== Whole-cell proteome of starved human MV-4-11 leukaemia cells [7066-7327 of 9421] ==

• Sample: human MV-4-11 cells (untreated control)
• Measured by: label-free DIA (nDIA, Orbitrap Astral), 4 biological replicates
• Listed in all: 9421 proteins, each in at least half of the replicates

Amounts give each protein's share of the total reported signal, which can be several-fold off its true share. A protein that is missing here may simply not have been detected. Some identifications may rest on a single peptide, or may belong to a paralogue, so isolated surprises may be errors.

7066. Fanconi anemia group B protein (FANCB) | 6.7 ppm
7067. N-acylneuraminate-9-phosphatase (NANP) | 6.7 ppm
7068. Protein O-linked-mannose beta-1,2-N-acetylglucosaminyltransferase 1 (POMGNT1) | 6.7 ppm
7069. Kinesin-like protein KIF21A (KIF21A) | 6.7 ppm
7070. E3 ubiquitin-protein ligase TRIM41 (TRIM41) | 6.7 ppm
7071. Protein tweety homolog 3 (TTYH3) | 6.7 ppm
7072. Netrin receptor UNC5C (UNC5C) | 6.7 ppm
7073. TCF3 fusion partner (TFPT) | 6.7 ppm
7074. Synaptotagmin-2 (SYT2) | 6.7 ppm
7075. RelA-associated inhibitor (PPP1R13L) | 6.7 ppm
7076. Hexokinase-3 (HK3) | 6.7 ppm
7077. G patch domain-containing protein 2 (GPATCH2) | 6.7 ppm
7078. Transcription initiation factor TFIID subunit 1 (TAF1) | 6.7 ppm
7079. Glypican-1 (GPC1) | 6.7 ppm
7080. NEDD8-conjugating enzyme UBE2F (UBE2F) | 6.7 ppm
7081. Protein FAM241B (FAM241B) | 6.7 ppm
7082. Extracellular matrix protein 1 (ECM1) | 6.7 ppm
7083. Probable ribonuclease ZC3H12C (ZC3H12C) | 6.6 ppm
7084. F-box only protein 6 (FBXO6) | 6.6 ppm
7085. Protein Mdm4 (MDM4) | 6.6 ppm
7086. DDB1- and CUL4-associated factor 10 (DCAF10) | 6.6 ppm
7087. Calpain-5 (CAPN5) | 6.6 ppm
7088. Centrosomal protein of 78 kDa (CEP78) | 6.6 ppm
7089. Pro-cathepsin H (CTSH) | 6.6 ppm
7090. Unconventional myosin-XVIIIb (MYO18B) | 6.6 ppm, seen in 3 of 4
7091. Proline-rich protein 11 (PRR11) | 6.6 ppm
7092. T-cell acute lymphocytic leukemia protein 1 (TAL1) | 6.6 ppm
7093. Solute carrier family 25 member 44 (SLC25A44) | 6.6 ppm
7094. Liprin-alpha-3 (PPFIA3) | 6.6 ppm
7095. WD repeat domain-containing protein 83 (WDR83) | 6.6 ppm
7096. Serine/threonine-protein kinase RIO3 (RIOK3) | 6.6 ppm
7097. Testis-specific serine kinase substrate (TSKS) | 6.6 ppm
7098. Zinc finger protein 444 (ZNF444) | 6.6 ppm
7099. Zinc finger protein 8 (ZNF8) | 6.6 ppm
7100. Krueppel-like factor 13 (KLF13) | 6.6 ppm
7101. Adhesion G protein-coupled receptor A2 (ADGRA2) | 6.6 ppm
7102. 5' exonuclease Apollo (DCLRE1B) | 6.6 ppm
7103. Cocaine esterase (CES2) | 6.6 ppm
7104. Nuclear envelope pore membrane protein POM 121 (POM121) | 6.6 ppm
7105. Transmembrane and ubiquitin-like domain-containing protein 2 (TMUB2) | 6.6 ppm
7106. Natural killer cell receptor 2B4 (CD244) | 6.6 ppm
7107. ADP-ribosylation factor-like protein 15 (ARL15) | 6.6 ppm
7108. Immunoglobulin superfamily member 8 (IGSF8) | 6.5 ppm
7109. Arf-GAP with Rho-GAP domain, ANK repeat and PH domain-containing protein 3 (ARAP3) | 6.5 ppm
7110. General transcription factor II-I repeat domain-containing protein 1 (GTF2IRD1) | 6.5 ppm
7111. Leucine-rich alpha-2-glycoprotein (LRG1) | 6.5 ppm
7112. DnaJ homolog subfamily C member 14 (DNAJC14) | 6.5 ppm
7113. Mitoguardin 1 (MIGA1) | 6.5 ppm
7114. NF-X1-type zinc finger protein NFXL1 (NFXL1) | 6.5 ppm
7115. GPN-loop GTPase 2 (GPN2) | 6.5 ppm
7116. Methylcytosine dioxygenase TET2 (TET2) | 6.5 ppm
7117. N-acetylglucosamine-1-phosphotransferase subunit gamma (GNPTG) | 6.5 ppm
7118. Centromere protein L (CENPL) | 6.5 ppm
7119. Proline and serine-rich protein 2 (PROSER2) | 6.5 ppm
7120. MSL complex subunit 3 (MSL3) | 6.5 ppm
7121. Lethal(3)malignant brain tumor-like protein 3 (L3MBTL3) | 6.5 ppm
7122. HAUS augmin-like complex subunit 7 (HAUS7) | 6.5 ppm
7123. GDP-D-glucose phosphorylase 1 (GDPGP1) | 6.5 ppm
7124. Procollagen galactosyltransferase 2 (COLGALT2) | 6.5 ppm
7125. Exostosin-like 2 (EXTL2) | 6.5 ppm
7126. Methionine aminopeptidase 1D, mitochondrial (METAP1D) | 6.5 ppm
7127. NADH dehydrogenase [ubiquinone] 1 subunit C1, mitochondrial (NDUFC1) | 6.5 ppm
7128. Centrosomal protein of 152 kDa (CEP152) | 6.5 ppm
7129. Puratrophin-1 (PLEKHG4) | 6.5 ppm
7130. Cell cycle checkpoint control protein RAD9A (RAD9A) | 6.5 ppm
7131. Protein phosphatase 1 regulatory subunit 37 (PPP1R37) | 6.5 ppm
7132. RNA 5'-monophosphate methyltransferase (BCDIN3D) | 6.5 ppm
7133. RING finger and SPRY domain-containing protein 1 (RSPRY1) | 6.5 ppm
7134. E3 ISG15--protein ligase HERC5 (HERC5) | 6.5 ppm
7135. AarF domain-containing protein kinase 1 (ADCK1) | 6.5 ppm
7136. Integral membrane protein GPR180 (GPR180) | 6.5 ppm
7137. Perilipin-2 (PLIN2) | 6.5 ppm
7138. Probable RNA-binding protein 18 (RBM18) | 6.5 ppm
7139. Baculoviral IAP repeat-containing protein 5 (BIRC5) | 6.5 ppm
7140. Beta-1,4-galactosyltransferase 5 (B4GALT5) | 6.5 ppm
7141. Heparanase (HPSE) | 6.5 ppm
7142. Separin (ESPL1) | 6.5 ppm
7143. PAT complex subunit Asterix (WDR83OS) | 6.4 ppm
7144. Centrosomal AT-AC splicing factor (CENATAC) | 6.4 ppm
7145. SEC14-like protein 1 (SEC14L1) | 6.4 ppm
7146. IQ motif and SEC7 domain-containing protein 2 (IQSEC2) | 6.4 ppm
7147. Inhibitor of growth protein 4 (ING4) | 6.4 ppm
7148. Chloride channel protein ClC-Kb (CLCNKB) | 6.4 ppm
7149. Zinc finger protein with KRAB and SCAN domains 1 (ZKSCAN1) | 6.4 ppm
7150. UPF0688 protein C1orf174 (C1orf174) | 6.4 ppm
7151. Transcription factor RelB (RELB) | 6.4 ppm
7152. Cytoplasmic dynein 2 intermediate chain 2 (DYNC2I2) | 6.4 ppm
7153. Putative transmembrane protein INAFM2 (INAFM2) | 6.4 ppm
7154. Small conductance calcium-activated potassium channel protein 2 (KCNN2) | 6.4 ppm
7155. Spermatogenesis-associated protein 2-like protein (SPATA2L) | 6.4 ppm
7156. Derlin-3 (DERL3) | 6.4 ppm
7157. Alpha-tubulin N-acetyltransferase 1 (ATAT1) | 6.4 ppm
7158. Suppressor of tumorigenicity 7 protein-like (ST7L) | 6.4 ppm
7159. Diacylglycerol kinase theta (DGKQ) | 6.4 ppm
7160. Cobalamin trafficking protein CblD (MMADHC) | 6.4 ppm
7161. Cytochrome P450 2S1 (CYP2S1) | 6.4 ppm
7162. RANBP2-like and GRIP domain-containing protein 2 (RGPD2) | 6.4 ppm
7163. Protrudin (ZFYVE27) | 6.4 ppm
7164. Transmembrane protein 184C (TMEM184C) | 6.4 ppm
7165. Protein O-mannosyl-transferase TMTC1 (TMTC1) | 6.4 ppm
7166. SLAM family member 5 (CD84) | 6.4 ppm
7167. Glucose-fructose oxidoreductase domain-containing protein 1 (GFOD1) | 6.4 ppm
7168. tRNA methyltransferase 10 homolog A (TRMT10A) | 6.4 ppm
7169. Structure-specific endonuclease subunit MUS81 (MUS81) | 6.4 ppm
7170. Zinc finger Y-chromosomal protein (ZFY) | 6.4 ppm
7171. Regulator of telomere elongation helicase 1 (RTEL1) | 6.4 ppm
7172. Flt3-interacting zinc finger protein 1 (FIZ1) | 6.4 ppm
7173. Ankyrin repeat domain-containing protein 22 (ANKRD22) | 6.4 ppm
7174. SNF-related serine/threonine-protein kinase (SNRK) | 6.3 ppm
7175. Collagen alpha-1(II) chain (COL2A1) | 6.3 ppm
7176. Insulin-like growth factor-binding protein 2 (IGFBP2) | 6.3 ppm
7177. Glucose-6-phosphate exchanger SLC37A4 (SLC37A4) | 6.3 ppm
7178. Nucleotide sugar transporter SLC35B4 (SLC35B4) | 6.3 ppm
7179. Mitochondrial import inner membrane translocase subunit Tim17-A (TIMM17A) | 6.3 ppm
7180. Little elongation complex subunit 2 (ICE2) | 6.3 ppm
7181. Interleukin-1 receptor antagonist protein (IL1RN) | 6.3 ppm
7182. Mitochondrial fission regulator 1 (MTFR1) | 6.3 ppm
7183. Mucolipin-1 (MCOLN1) | 6.3 ppm
7184. Transmembrane protein 120A (TMEM120A) | 6.3 ppm
7185. DDB1- and CUL4-associated factor 6 (DCAF6) | 6.3 ppm
7186. Retroelement silencing factor 1 (RESF1) | 6.3 ppm
7187. MAPK regulated corepressor interacting protein 2 (MCRIP2) | 6.3 ppm
7188. Copine-7 (CPNE7) | 6.3 ppm
7189. Myb-related protein B (MYBL2) | 6.3 ppm
7190. mRNA decay activator protein ZFP36L2 (ZFP36L2) | 6.3 ppm
7191. Bromodomain and WD repeat-containing protein 3 (BRWD3) | 6.3 ppm
7192. Espin (ESPN) | 6.3 ppm
7193. Decapping and exoribonuclease protein (DXO) | 6.3 ppm
7194. Nuclear protein MDM1 (MDM1) | 6.3 ppm
7195. Transmembrane protein 185B (TMEM185B) | 6.3 ppm
7196. DDB1- and CUL4-associated factor 8-like protein 2 (DCAF8L2) | 6.3 ppm
7197. Tyrosine-protein kinase receptor UFO (AXL) | 6.3 ppm
7198. FMR1-interacting protein NUFIP1 (NUFIP1) | 6.3 ppm
7199. N-alpha-acetyltransferase 38, NatC auxiliary subunit (NAA38) | 6.3 ppm
7200. Interleukin-1 beta (IL1B) | 6.3 ppm
7201. Cell cycle regulator of non-homologous end joining (CYREN) | 6.3 ppm
7202. Cerebellar degeneration-related protein 2 (CDR2) | 6.2 ppm
7203. Annexin A9 (ANXA9) | 6.2 ppm
7204. Interleukin-3 receptor subunit alpha (IL3RA) | 6.2 ppm
7205. DNA repair and recombination protein RAD54B (RAD54B) | 6.2 ppm
7206. Probable RNA-binding protein 23 (RBM23) | 6.2 ppm
7207. ATP-binding cassette sub-family A member 2 (ABCA2) | 6.2 ppm
7208. Semaphorin-4D (SEMA4D) | 6.2 ppm
7209. WW domain-containing oxidoreductase (WWOX) | 6.2 ppm
7210. GPI ethanolamine phosphate transferase 1 (PIGN) | 6.2 ppm
7211. E3 ubiquitin-protein ligase RNF167 (RNF167) | 6.2 ppm
7212. t-SNARE domain-containing protein 1 (TSNARE1) | 6.2 ppm
7213. Syntaxin-binding protein 5 (STXBP5) | 6.2 ppm
7214. 3-hydroxy-3-methylglutaryl-coenzyme A reductase (HMGCR) | 6.2 ppm
7215. Adenomatous polyposis coli protein (APC) | 6.2 ppm
7216. Homeobox protein Meis1 (MEIS1) | 6.2 ppm
7217. Membrane protein MLC1 (MLC1) | 6.2 ppm
7218. Insulin-like growth factor-binding protein 7 (IGFBP7) | 6.2 ppm
7219. Carbohydrate sulfotransferase 11 (CHST11) | 6.2 ppm
7220. Mediator of RNA polymerase II transcription subunit 26 (MED26) | 6.2 ppm
7221. tRNA wybutosine-synthesizing protein 3 homolog (TYW3) | 6.2 ppm
7222. Insulin receptor-related protein (INSRR) | 6.2 ppm, seen in 3 of 4
7223. ORM1-like protein 2 (ORMDL2) | 6.2 ppm
7224. Polyamine deacetylase HDAC10 (HDAC10) | 6.1 ppm
7225. Kinesin-like protein KIF18A (KIF18A) | 6.1 ppm
7226. Tumor necrosis factor ligand superfamily member 13 (TNFSF13) | 6.1 ppm
7227. Heme oxygenase 1 (HMOX1) | 6.1 ppm
7228. D-aminoacyl-tRNA deacylase 2 (DTD2) | 6.1 ppm
7229. Autism susceptibility gene 2 protein (AUTS2) | 6.1 ppm
7230. Protein O-mannosyl-transferase TMEM260 (TMEM260) | 6.1 ppm
7231. Fizzy-related protein homolog (FZR1) | 6.1 ppm
7232. Small glutamine-rich tetratricopeptide repeat-containing protein beta (SGTB) | 6.1 ppm
7233. TRAF3-interacting protein 1 (TRAF3IP1) | 6.1 ppm
7234. Myc proto-oncogene protein (MYC) | 6.1 ppm
7235. Peroxisomal coenzyme A diphosphatase NUDT7 (NUDT7) | 6.1 ppm
7236. Proline-serine-threonine phosphatase-interacting protein 1 (PSTPIP1) | 6.1 ppm
7237. Kelch-like protein 21 (KLHL21) | 6.1 ppm
7238. Uridine-cytidine kinase 1 (UCK1) | 6.1 ppm
7239. Metalloproteinase inhibitor 2 (TIMP2) | 6.1 ppm
7240. TBC1 domain family member 4 (TBC1D4) | 6.1 ppm
7241. Interferon-related developmental regulator 1 (IFRD1) | 6.1 ppm
7242. Forkhead box protein P4 (FOXP4) | 6.1 ppm
7243. Ubiquitin carboxyl-terminal hydrolase 37 (USP37) | 6.1 ppm
7244. Proline-rich protein 14 (PRR14) | 6.1 ppm
7245. Nuclear receptor subfamily 2 group F member 6 (NR2F6) | 6.1 ppm
7246. Sodium/hydrogen exchanger 2 (SLC9A2) | 6.1 ppm
7247. ZZ-type zinc finger-containing protein 3 (ZZZ3) | 6.1 ppm
7248. Tubulin polyglutamylase complex subunit 1 (TPGS1) | 6.1 ppm
7249. Spindle and kinetochore-associated protein 2 (SKA2) | 6.1 ppm
7250. Transmembrane protein 143 (TMEM143) | 6.1 ppm
7251. Glucose-6-phosphate exchanger SLC37A2 (SLC37A2) | 6.1 ppm
7252. Anaphase-promoting complex subunit 15 (ANAPC15) | 6 ppm
7253. Inactive tyrosine-protein kinase PEAK1 (PEAK1) | 6 ppm
7254. E3 ubiquitin-protein ligase NRDP1 (RNF41) | 6 ppm
7255. Zinc finger protein 654 (ZNF654) | 6 ppm
7256. Kinesin-like protein KIF13A (KIF13A) | 6 ppm
7257. Centromere protein O (CENPO) | 6 ppm
7258. Smoothelin (SMTN) | 6 ppm
7259. Tetraspanin-15 (TSPAN15) | 6 ppm
7260. Probable E3 ubiquitin-protein ligase DTX2 (DTX2) | 6 ppm
7261. Polycomb group protein ASXL1 (ASXL1) | 6 ppm
7262. BTB/POZ domain-containing protein 9 (BTBD9) | 6 ppm
7263. Cyclin-dependent kinase 19 (CDK19) | 6 ppm
7264. Mastermind-like protein 1 (MAML1) | 6 ppm
7265. Serine/threonine-protein kinase Nek6 (NEK6) | 6 ppm
7266. Nuclear factor interleukin-3-regulated protein (NFIL3) | 6 ppm
7267. Sodium channel and clathrin linker 1 (SCLT1) | 6 ppm
7268. ORM1-like protein 3 (ORMDL3) | 6 ppm
7269. E3 ubiquitin-protein ligase Praja-2 (PJA2) | 6 ppm
7270. F-box/WD repeat-containing protein 1A (BTRC) | 6 ppm
7271. Endothelial protein C receptor (PROCR) | 5.9 ppm
7272. Transcription factor E2F6 (E2F6) | 5.9 ppm
7273. Uncharacterized protein C1orf198 (C1orf198) | 5.9 ppm
7274. FUN14 domain-containing protein 1 (FUNDC1) | 5.9 ppm
7275. E3 ubiquitin-protein ligase RNF149 (RNF149) | 5.9 ppm
7276. H(+)/Cl(-) exchange transporter 6 (CLCN6) | 5.9 ppm
7277. Flavin-containing monooxygenase 5 (FMO5) | 5.9 ppm
7278. Integrin beta-1-binding protein 1 (ITGB1BP1) | 5.9 ppm
7279. Iron-sulfur cluster transfer protein NUBPL (NUBPL) | 5.9 ppm
7280. Mitochondrial transcription rescue factor 1 (MTRES1) | 5.9 ppm
7281. Mechanosensitive cation channel TMEM63B (TMEM63B) | 5.9 ppm
7282. Kelch domain-containing protein 3 (KLHDC3) | 5.9 ppm
7283. EF-hand calcium-binding domain-containing protein 14 (EFCAB14) | 5.9 ppm
7284. Histone acetyltransferase KAT6A (KAT6A) | 5.9 ppm
7285. BCL2/adenovirus E1B 19 kDa protein-interacting protein 3 (BNIP3) | 5.9 ppm
7286. Transmembrane protein 154 (TMEM154) | 5.9 ppm
7287. UPF0235 protein C15orf40 (C15orf40) | 5.9 ppm
7288. Transducin-like enhancer protein 4 (TLE4) | 5.9 ppm
7289. Zinc finger and BTB domain-containing protein 4 (ZBTB4) | 5.9 ppm
7290. Zinc finger HIT domain-containing protein 3 (ZNHIT3) | 5.9 ppm
7291. Homeobox protein PKNOX2 (PKNOX2) | 5.9 ppm
7292. Pre-mRNA-processing factor 40 homolog B (PRPF40B) | 5.9 ppm
7293. DNA repair protein complementing XP-A cells (XPA) | 5.9 ppm
7294. Ubiquitin carboxyl-terminal hydrolase 33 (USP33) | 5.9 ppm
7295. Actin-binding protein WASF1 (WASF1) | 5.9 ppm
7296. OTU domain-containing protein 7B (OTUD7B) | 5.9 ppm
7297. Nuclear factor of activated T-cells, cytoplasmic 2 (NFATC2) | 5.8 ppm
7298. E3 ubiquitin-protein ligase TRIM9 (TRIM9) | 5.8 ppm
7299. Zinc finger protein 82 homolog (ZFP82) | 5.8 ppm
7300. Protein DENND6A (DENND6A) | 5.8 ppm
7301. Nuclease EXOG, mitochondrial (EXOG) | 5.8 ppm
7302. Cilia- and flagella-associated protein 410 (CFAP410) | 5.8 ppm
7303. Bridge-like lipid transfer protein family member 1 (BLTP1) | 5.8 ppm
7304. Ribitol 5-phosphate transferase FKRP (FKRP) | 5.8 ppm
7305. UPF0461 protein C5orf24 (C5orf24) | 5.8 ppm
7306. Protein FRA10AC1 (FRA10AC1) | 5.8 ppm
7307. Xylosyltransferase 2 (XYLT2) | 5.8 ppm
7308. Rho GTPase-activating protein 19 (ARHGAP19) | 5.8 ppm
7309. Alpha-1,3-mannosyl-glycoprotein 4-beta-N-acetylglucosaminyltransferase B (MGAT4B) | 5.8 ppm
7310. Tyrosine-protein phosphatase non-receptor type 18 (PTPN18) | 5.8 ppm
7311. Rab-interacting lysosomal protein (RILP) | 5.8 ppm
7312. Peroxisomal carnitine O-octanoyltransferase (CROT) | 5.8 ppm
7313. CDK5 and ABL1 enzyme substrate 1 (CABLES1) | 5.8 ppm
7314. Glutathione peroxidase 3 (GPX3) | 5.8 ppm
7315. AN1-type zinc finger protein 5 (ZFAND5) | 5.8 ppm
7316. INO80 complex subunit E (INO80E) | 5.8 ppm
7317. Scm-like with four MBT domains protein 2 (SFMBT2) | 5.8 ppm
7318. Ras-related protein M-Ras (MRAS) | 5.8 ppm
7319. Rhotekin (RTKN) | 5.8 ppm
7320. BTB/POZ domain-containing protein 8 (BTBD8) | 5.8 ppm
7321. DNA damage-regulated autophagy modulator protein 2 (DRAM2) | 5.8 ppm
7322. Interferon regulatory factor 4 (IRF4) | 5.8 ppm
7323. Ras-related protein Rab-3A (RAB3A) | 5.8 ppm
7324. Zinc finger protein 260 (ZNF260) | 5.8 ppm
7325. UPF0415 protein C7orf25 (C7orf25) | 5.8 ppm
7326. DnaJ homolog subfamily C member 30, mitochondrial (DNAJC30) | 5.8 ppm
7327. Exonuclease 1 (EXO1) | 5.8 ppm